## Mus musculus Lamp3 (Lysosome-associated membrane glycoprotein 3)

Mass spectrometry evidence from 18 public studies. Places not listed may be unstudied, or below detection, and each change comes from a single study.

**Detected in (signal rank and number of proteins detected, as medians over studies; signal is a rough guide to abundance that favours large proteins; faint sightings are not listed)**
• lung  #2200 of 6300 (14 studies, middle half 1500 to 3200)
• liver-recruited macrophages  #2600 of 4600 (1 study)

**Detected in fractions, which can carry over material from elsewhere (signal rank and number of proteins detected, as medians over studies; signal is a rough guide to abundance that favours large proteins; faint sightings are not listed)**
• lung, extracellular vesicles  #370 of 2600 (1 study)
• lung, nuclear extract  #1500 of 7400 (1 study)

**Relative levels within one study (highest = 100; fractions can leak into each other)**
• lung 100

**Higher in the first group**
• Adh5 knockout vs wild type, both bleomycin-treated — lung of adult C57BL/6J mice — 1.4x (n=3)

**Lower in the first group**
• bleomycin (21 days) vs PBS, in wild type — lung of adult C57BL/6J mice — 1.5x (n=3)

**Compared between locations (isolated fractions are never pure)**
• lung vs kidney — Mus musculus — quantified only in lung (n=3)
• lung vs liver, ZT7 — Mus musculus nuclear extract — quantified only in Lung ZT7 (n=3)